Rattus norvegicus Ak2, Adenylate kinase 2, mitochondrial

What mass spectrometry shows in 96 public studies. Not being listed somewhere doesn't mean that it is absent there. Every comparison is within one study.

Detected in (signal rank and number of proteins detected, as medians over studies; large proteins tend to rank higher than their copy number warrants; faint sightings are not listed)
- kidney tubules | rank 89 of 5900 (1 study)
- glomerulus | rank 120 of 6200 (1 study)
- liver | rank 120 of 3000 (14 studies, middle half 81 to 180)
- kidney | rank 140 of 4000 (6 studies, 71 to 320)
- R28 cells | rank 220 of 4200 (1 study)
- primary hepatocytes | rank 180 of 2200 (1 study)
- atrial cardiomyocytes | rank 250 of 4400 (1 study)
- NR8383 cells | rank 230 of 3700 (2 studies, 140 to 320)
- left ventricle | rank 280 of 5400 (1 study)
- NR8383 macrophages | rank 150 of 1300 (1 study)
- INS-1E cells | rank 340 of 6300 (2 studies, 180 to 510)
- spermatocytes | rank 310 of 4300 (1 study)
- spermatids | rank 320 of 4200 (1 study)
- heart left ventricle | rank 290 of 3300 (5 studies, 150 to 350)
- Sertoli cells | rank 380 of 4400 (1 study)
- right ventricle | rank 340 of 3200 (2 studies, 290 to 390)
- right atrium | rank 470 of 5700 (1 study)
- left atrium | rank 480 of 5600 (1 study)
- liver microtissues | rank 190 of 880 (1 study)
- heart | rank 310 of 2100 (13 studies, middle half 220 to 340)
- INS-1 832/13 cells | rank 420 of 3200 (1 study)
- spleen | rank 400 of 2600 (1 study)
- heart primordium | rank 660 of 7200 (1 study)
- submandibular gland | rank 530 of 4700 (1 study)
- thymus | rank 480 of 3800 (1 study)
- testis | rank 450 of 3000 (4 studies, 320 to 590)
- heart ventricle | rank 410 of 2100 (1 study)
- primitive heart tube | rank 750 of 7100 (1 study)
- RCS cells | rank 520 of 3400 (1 study)
- bone marrow mesenchymal stromal cells | rank 780 of 7300 (1 study)
- cardiomyocytes | rank 570 of 3500 (4 studies, 330 to 910)
- astrocytes | rank 580 of 3700 (1 study)
- colon | rank 420 of 1800 (1 study)
- prostate | rank 640 of 3900 (1 study)
- cerebellar white matter | rank 780 of 4900 (1 study)
- muscle | rank 440 of 1400 (1 study)
- cerebellum molecular layer | rank 820 of 5100 (1 study)
- INS-1 cells | rank 860 of 5000 (1 study)
- ovary | rank 600 of 2400 (1 study)
- lung | rank 880 of 5100 (3 studies, 510 to 1000)
- skin | rank 350 of 780 (1 study)
- skeletal muscle | rank 780 of 2600 (2 studies, 660 to 900)
- cerebrospinal fluid | rank 490 of 990 (1 study)
- cardiomyocyte-neuron co-culture | rank 820 of 2500 (1 study)
- C6 cells | rank 620 of 1300 (1 study)
- cochlea | rank 810 of 2000 (1 study)
- PC12 cells | rank 1100 of 3700 (2 studies, 920 to 1400)
- plantaris muscle | rank 630 of 1100 (1 study)
- neurointermediate lobe of pituitary | rank 1700 of 7400 (2 studies, 1400 to 1900)
- cardiac fibroblasts | rank 1000 of 2800 (1 study)
- oligodendrocyte precursor cells | rank 1100 of 3400 (1 study)
- spinal cord | rank 1700 of 5500 (4 studies, 1300 to 2400)
- urine | rank 980 of 1900 (1 study)
- blood | rank 890 of 1400 (1 study)
- cultured neuronal cells | rank 1900 of 6300 (1 study)
- lateral septum | rank 1600 of 3800 (1 study)
- cerebral cortex | rank 1600 of 3900 (1 study)
- trigeminal ganglion | rank 1900 of 4800 (1 study)
- hippocampus | rank 2400 of 6400 (4 studies, 2200 to 3200)
- brain | rank 1700 of 3200 (6 studies, 1100 to 2400)
- cortical neurons | rank 2200 of 4700 (1 study)
- frontal cortex | rank 3300 of 5800 (2 studies)

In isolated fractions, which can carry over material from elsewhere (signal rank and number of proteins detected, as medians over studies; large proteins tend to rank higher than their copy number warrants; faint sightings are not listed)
- outer renal cortex, depleted of abundant proteins | rank 95 of 1500 (1 study)
- juxtamedullary renal cortex, depleted of abundant proteins | rank 110 of 1500 (1 study)
- primary hepatocytes, culture medium | rank 82 of 720 (1 study)
- INS-1E cells, membranes | rank 350 of 9300 (1 study)
- right ventricle, mitochondria | rank 260 of 2500 (1 study)
- liver, microsomes | rank 460 of 5400 (1 study)
- NR8383 cells, culture medium | rank 190 of 780 (1 study)
- heart, mitochondria | rank 230 of 790 (1 study)
- INS-1E cells, nucleus | rank 1700 of 9300 (1 study)

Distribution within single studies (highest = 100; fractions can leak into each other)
- right ventricle 100, left ventricle 85, left atrium 36, right atrium 33
- liver 100, kidney 66, heart 29, spleen 15, down to brain 2
- kidney 100, testis 35, skeletal muscle 20, lung 17
- liver 100, kidney 97, testis 24, brain 8
- fractions of INS-1E cells: membranes 100, whole 73, nucleus 19, cytoplasm 10

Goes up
- right brain hemisphere of postnatal day 7 Wistar rat pups; hypoxia-ischemia with placebo vs sham surgery: 1.6× (n=12)
- membrane-enriched fraction of rat L6 myoblast cell line differentiated into myotubes; 7-day myotubes vs undifferentiated myoblasts: 1.9× (n=3)

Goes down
- neonatal rat ventricular myocytes in culture; Tbx18 transduction vs GFP transduction: 1.7× (n=5)

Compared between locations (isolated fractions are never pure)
- Rattus norvegicus; brain vs liver: 13× lower (n=3)
- Rattus norvegicus; cardiac fibroblasts vs cardiomyocytes: 1.6× lower (n=3)
- Rattus norvegicus INS-1E cells; cytoplasm vs total lysate: 9.7× lower (n=3)
- Rattus norvegicus INS-1E cells; nucleus vs total lysate: 3.6× lower (n=3)
- Rattus norvegicus; kidney vs lung: 14× higher (n=8, technical repeats)
- heart tissue of rats; left atrium vs left ventricle: 2.4× lower (n=3)
- Rattus norvegicus; liver vs brain: 53× higher (n=8, technical repeats)
- Rattus norvegicus; lung vs kidney: 6.3× lower (n=4)
- Rattus norvegicus; skeletal muscle vs liver, both fresh frozen: 6.1× lower (n=4)
- heart tissue of rats; right atrium vs right ventricle: 2.4× lower (n=3)
- Rattus norvegicus; skeletal muscle vs heart: 3× lower (n=8, technical repeats)
- Rattus norvegicus; leg muscle vs kidney: 4.7× lower (n=4)
- Rattus norvegicus; testis vs liver, both fresh frozen: 4.7× lower (n=4)
- Rattus norvegicus; testis vs kidney: 2.8× lower (n=4)
- Rattus norvegicus; testis vs liver: 3.9× lower (n=3)